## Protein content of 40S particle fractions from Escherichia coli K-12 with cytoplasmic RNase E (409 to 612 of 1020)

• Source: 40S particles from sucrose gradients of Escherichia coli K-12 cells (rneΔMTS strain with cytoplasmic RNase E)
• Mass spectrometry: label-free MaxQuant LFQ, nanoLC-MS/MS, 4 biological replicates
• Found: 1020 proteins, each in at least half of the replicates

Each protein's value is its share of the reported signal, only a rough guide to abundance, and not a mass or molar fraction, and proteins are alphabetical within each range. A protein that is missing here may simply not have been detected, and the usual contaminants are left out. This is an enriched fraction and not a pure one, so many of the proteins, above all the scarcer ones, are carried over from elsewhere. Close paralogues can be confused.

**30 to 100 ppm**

| Symbol | Protein | Usual location |
| --- | --- | --- |
| aspC | Aspartate aminotransferase | cytoplasm |
| carB | Carbamoyl phosphate synthase large chain |  |
| ccmE | Cytochrome c-type biogenesis protein CcmE | cell inner membrane |
| cmk | Cytidylate kinase | cytoplasm |
| crp | DNA-binding transcriptional dual regulator CRP |  |
| cydC | Glutathione/L-cysteine transport system ATP-binding/permease protein CydC | cell inner membrane |
| cysS | Cysteine--tRNA ligase | cytoplasm |
| dnaN | Beta sliding clamp | cytoplasm |
| dnaX | DNA polymerase III subunit tau |  |
| eptC | Phosphoethanolamine transferase EptC | cell inner membrane |
| fabH | Beta-ketoacyl-[acyl-carrier-protein] synthase III | cytoplasm |
| fdoI | Formate dehydrogenase, cytochrome b556(fdo) subunit | cell inner membrane |
| fklB | FKBP-type 22 kDa peptidyl-prolyl cis-trans isomerase | cytoplasm and periplasm |
| frmA | S-(hydroxymethyl)glutathione dehydrogenase | cytoplasm |
| gabT | 4-aminobutyrate aminotransferase GabT |  |
| gltB | Glutamate synthase [NADPH] large chain |  |
| greB | Transcription elongation factor GreB |  |
| gshB | Glutathione synthetase |  |
| hns | DNA-binding protein H-NS | cytoplasm and nucleoid |
| hpt | Hypoxanthine phosphoribosyltransferase | cytoplasm |
| kbl | 2-amino-3-ketobutyrate coenzyme A ligase |  |
| lolC | Lipoprotein-releasing system transmembrane protein LolC | cell inner membrane |
| lolD | Lipoprotein-releasing system ATP-binding protein LolD | cell inner membrane |
| lptC | Lipopolysaccharide export system protein LptC | cell inner membrane |
| lptG | Lipopolysaccharide export system permease protein LptG | cell inner membrane |
| lpxD | UDP-3-O-(3-hydroxymyristoyl)glucosamine N-acyltransferase |  |
| maeA | NAD-dependent malic enzyme |  |
| map | Methionine aminopeptidase |  |
| mdtE | Multidrug resistance protein MdtE | cell inner membrane |
| mltG | Endolytic murein transglycosylase | cell inner membrane |
| mpl | UDP-N-acetylmuramate--L-alanyl-gamma-D-glutamyl-meso-2,6-diaminoheptandioate ligase | secreted |
| mtnN | 5'-methylthioadenosine/S-adenosylhomocysteine nucleosidase |  |
| mukE | Chromosome partition protein MukE | cytoplasm and nucleoid |
| ndk | Nucleoside diphosphate kinase | cytoplasm |
| nfuA | Fe/S biogenesis protein NfuA |  |
| nrdB | Ribonucleoside-diphosphate reductase 1 subunit beta |  |
| ompR | DNA-binding dual transcriptional regulator OmpR | cytoplasm |
| oppD | Oligopeptide transport ATP-binding protein OppD | cell inner membrane |
| osmC | Peroxiredoxin OsmC | cytoplasm |
| pepN | Aminopeptidase N | cell inner membrane |
| pepQ | Xaa-Pro dipeptidase |  |
| pfkA | ATP-dependent 6-phosphofructokinase isozyme 1 | cytoplasm |
| pgm | Phosphoglucomutase | cytoplasm |
| pntA | NAD(P) transhydrogenase subunit alpha | cell inner membrane |
| pntB | NAD(P) transhydrogenase subunit beta | cell inner membrane |
| polA | DNA polymerase I |  |
| pqiC | Intermembrane transport lipoprotein PqiC | cell outer membrane |
| prlC | Oligopeptidase A |  |
| proW | Glycine betaine/proline betaine transport system permease protein ProW | cell inner membrane |
| purB | Adenylosuccinate lyase |  |
| purL | Phosphoribosylformylglycinamidine synthase | cytoplasm |
| raiA | Ribosome-associated inhibitor A |  |
| rbsB | Ribose import binding protein RbsB | periplasm |
| rcsF | Outer membrane lipoprotein RcsF | cell outer membrane |
| rfbA | Glucose-1-phosphate thymidylyltransferase 1 |  |
| ridA | 2-iminobutanoate/2-iminopropanoate deaminase | cytoplasm |
| rimP | Ribosome maturation factor RimP | cytoplasm |
| rlhA | 23S rRNA 5-hydroxycytidine C2501 synthase |  |
| rlpA | Endolytic peptidoglycan transglycosylase RlpA | cell membrane |
| rnb | Exoribonuclease 2 | cytoplasm |
| rpmI | Large ribosomal subunit protein bL35 |  |
| rsxC | Ion-translocating oxidoreductase complex subunit C | cell inner membrane |
| sdaB | L-serine dehydratase 2 |  |
| skp | Chaperone protein Skp | periplasm |
| slyD | FKBP-type peptidyl-prolyl cis-trans isomerase SlyD | cytoplasm |
| speB | Agmatinase |  |
| sucD | Succinate--CoA ligase [ADP-forming] subunit alpha |  |
| talA | Transaldolase A | cytoplasm |
| tatA | Sec-independent protein translocase protein TatA | cell inner membrane |
| tdh | L-threonine 3-dehydrogenase | cytoplasm |
| tgt | Queuine tRNA-ribosyltransferase |  |
| tktB | Transketolase 2 |  |
| tolA | Tol-Pal system protein TolA | cell inner membrane |
| trmB | tRNA (guanine-N(7)-)-methyltransferase |  |
| trpS | Tryptophan--tRNA ligase | cytoplasm |
| tsaC | Threonylcarbamoyl-AMP synthase | cytoplasm |
| wecF | TDP-N-acetylfucosamine:lipid II N-acetylfucosaminyltransferase | cell inner membrane |
| yadG | Uncharacterized ABC transporter ATP-binding protein YadG |  |
| yahJ | Uncharacterized protein YahJ |  |
| yajQ | Nucleotide-binding protein YajQ |  |
| ybiT | Probable ATP-binding protein YbiT |  |
| ycaO | Ribosomal protein S12 methylthiotransferase accessory factor YcaO |  |
| yceB | Uncharacterized lipoprotein YceB | cell membrane |
| yggE | Uncharacterized protein YggE |  |
| yicC | Endoribonuclease YicC |  |
| yicH | AsmA family protein YicH | cell inner membrane |
| yjeI | Uncharacterized protein YjeI |  |

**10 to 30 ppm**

| Gene | Protein name | Usual location |
| --- | --- | --- |
| accB | Biotin carboxyl carrier protein of acetyl-CoA carboxylase |  |
| acpP | Acyl carrier protein | cytoplasm |
| aldB | Aldehyde dehydrogenase B |  |
| apbE | FAD:protein FMN transferase | cell inner membrane |
| arcA | Aerobic respiration control protein ArcA | cytoplasm |
| aroK | Shikimate kinase 1 | cytoplasm |
| barA | Signal transduction histidine-protein kinase BarA | cell inner membrane |
| bglA | 6-phospho-beta-glucosidase BglA |  |
| cdd | Cytidine deaminase |  |
| coaBC | Coenzyme A biosynthesis bifunctional protein CoaBC |  |
| codA | Cytosine deaminase |  |
| cydD | Glutathione/L-cysteine transport system ATP-binding/permease protein CydD | cell inner membrane |
| dapA | 4-hydroxy-tetrahydrodipicolinate synthase | cytoplasm |
| ddlA | D-alanine--D-alanine ligase A | cytoplasm |
| degP | Periplasmic serine endoprotease DegP | cell inner membrane |
| degS | Serine endoprotease DegS | cell inner membrane |
| deoC | Deoxyribose-phosphate aldolase | cytoplasm |
| dnaJ | Chaperone protein DnaJ | cytoplasm |
| dsbA | Thiol:disulfide interchange protein DsbA | periplasm |
| emtA | Endo-type membrane-bound lytic murein transglycosylase A | cell outer membrane |
| engB | Probable GTP-binding protein EngB |  |
| fbp | Fructose-1,6-bisphosphatase class 1 | cytoplasm |
| feoB | Fe(2+) transporter FeoB | cell inner membrane |
| folE | GTP cyclohydrolase 1 |  |
| frdB | Fumarate reductase iron-sulfur subunit | cell inner membrane |
| ftsN | Cell division protein FtsN | cell inner membrane |
| gadA | Glutamate decarboxylase alpha |  |
| gatY | D-tagatose-1,6-bisphosphate aldolase subunit GatY |  |
| glmU | Bifunctional protein GlmU | cytoplasm |
| glnH | Glutamine-binding periplasmic protein | periplasm |
| glpK | Glycerol kinase |  |
| glpX | Fructose-1,6-bisphosphatase 1 class 2 | cytoplasm |
| gmhA | Phosphoheptose isomerase | cytoplasm |
| gmk | Guanylate kinase | cytoplasm |
| gor | Glutathione reductase | cytoplasm |
| grxD | Glutaredoxin 4 | cytoplasm |
| hchA | Protein/nucleic acid deglycase 1 | cytoplasm |
| hemL | Glutamate-1-semialdehyde 2,1-aminomutase | cytoplasm |
| hemY | Protein HemY | cell inner membrane |
| hflD | High frequency lysogenization protein HflD | cytoplasm and cell inner membrane |
| hslR | Heat shock protein 15 |  |
| hslV | ATP-dependent protease subunit HslV | cytoplasm |
| iadA | Isoaspartyl dipeptidase | cytoplasm |
| infA | Translation initiation factor IF-1 | cytoplasm |
| ispH | 4-hydroxy-3-methylbut-2-enyl diphosphate reductase |  |
| kdgR | HTH-type transcriptional regulator KdgR | cytoplasm |
| ldhA | D-lactate dehydrogenase |  |
| lgt | Phosphatidylglycerol--prolipoprotein diacylglyceryl transferase | cell inner membrane |
| lpoB | Penicillin-binding protein activator LpoB | cell outer membrane |
| lptD | LPS-assembly protein LptD | cell outer membrane |
| lpxB | Lipid-A-disaccharide synthase |  |
| lpxM | Lipid A biosynthesis myristoyltransferase | cell inner membrane |
| maoP | Macrodomain Ori protein |  |
| mdtA | Multidrug resistance protein MdtA | cell inner membrane |
| menB | 1,4-dihydroxy-2-naphthoyl-CoA synthase |  |
| mlaB | Intermembrane phospholipid transport system binding protein MlaB | cytoplasm |
| mltB | Membrane-bound lytic murein transglycosylase B | cell outer membrane |
| mnmG | tRNA uridine 5-carboxymethylaminomethyl modification enzyme MnmG | cytoplasm |
| moaB | Molybdenum cofactor biosynthesis protein B |  |
| murA | UDP-N-acetylglucosamine 1-carboxyvinyltransferase | cytoplasm |
| nagE | PTS system N-acetylglucosamine-specific EIICBA component | cell inner membrane |
| narL | Nitrate/nitrite response regulator protein NarL |  |
| nfsA | Oxygen-insensitive NADPH nitroreductase |  |
| nfsB | Oxygen-insensitive NAD(P)H nitroreductase |  |
| nlpI | Lipoprotein NlpI | cell membrane |
| nuoB | NADH-quinone oxidoreductase subunit B | cell inner membrane |
| ompC | Outer membrane porin C | cell outer membrane |
| osmY | Osmotically-inducible protein Y | periplasm |
| panB | 3-methyl-2-oxobutanoate hydroxymethyltransferase | cytoplasm |
| pcnB | Poly(A) polymerase I | cytoplasm and cell inner membrane |
| pepP | Xaa-Pro aminopeptidase | cytoplasm |
| pgl | 6-phosphogluconolactonase |  |
| poxB | Pyruvate dehydrogenase [ubiquinone] | cell inner membrane |
| ppc | Phosphoenolpyruvate carboxylase |  |
| ppiB | Peptidyl-prolyl cis-trans isomerase B | cytoplasm |
| prfC | Peptide chain release factor RF3 | cytoplasm |
| proA | Gamma-glutamyl phosphate reductase | cytoplasm |
| pykA | Pyruvate kinase II |  |
| pyrC | Dihydroorotase |  |
| pyrH | Uridylate kinase | cytoplasm |
| rfbD | dTDP-4-dehydrorhamnose reductase |  |
| ribC | Riboflavin synthase |  |
| rnc | Ribonuclease 3 | cytoplasm |
| rnd | Ribonuclease D | cytoplasm |
| rph | Ribonuclease PH |  |
| rpiA | Ribose-5-phosphate isomerase A |  |
| rpoN | RNA polymerase sigma-54 factor |  |
| rseB | Sigma-E factor regulatory protein RseB | periplasm |
| rsmA | Ribosomal RNA small subunit methyltransferase A | cytoplasm |
| rsuA | Ribosomal small subunit pseudouridine synthase A |  |
| secG | Protein-export membrane protein SecG | cell inner membrane |
| secY | Protein translocase subunit SecY | cell inner membrane |
| tamB | Translocation and assembly module subunit TamB | cell inner membrane |
| tcyJ | L-cystine-binding protein TcyJ | periplasm |
| topB | DNA topoisomerase 3 |  |
| trhP | tRNA hydroxylation protein P |  |
| trmA | tRNA/tmRNA (uracil-C(5))-methyltransferase |  |
| truA | tRNA pseudouridine synthase A |  |
| trxA | Thioredoxin 1 |  |
| trxB | Thioredoxin reductase | cytoplasm |
| ubiD | 3-octaprenyl-4-hydroxybenzoate carboxy-lyase | cell membrane |
| wecB | UDP-N-acetylglucosamine 2-epimerase | cytoplasm |
| wrbA | NAD(P)H dehydrogenase (quinone) |  |
| yahK | Aldehyde reductase YahK |  |
| yaiI | UPF0178 protein YaiI |  |
| ybdG | Mechanosensing system component YbdG | cell inner membrane |
| ybiS | Probable L,D-transpeptidase YbiS | periplasm |
| ycaC | Probable hydrolase YcaC |  |
| ydbK | Probable pyruvate-flavodoxin oxidoreductase |  |
| yeeZ | Protein YeeZ |  |
| yfhM | Alpha-2-macroglobulin | cell inner membrane |
| ygdI | Uncharacterized lipoprotein YgdI | cell membrane |
| yhgF | Protein YhgF |  |
| ylaC | Inner membrane protein YlaC | cell inner membrane |
| yncE | Uncharacterized protein YncE |  |
| yojI | ABC transporter ATP-binding/permease protein YojI | cell inner membrane |
| zntA | Zinc/cadmium/lead-transporting P-type ATPase | cell inner membrane |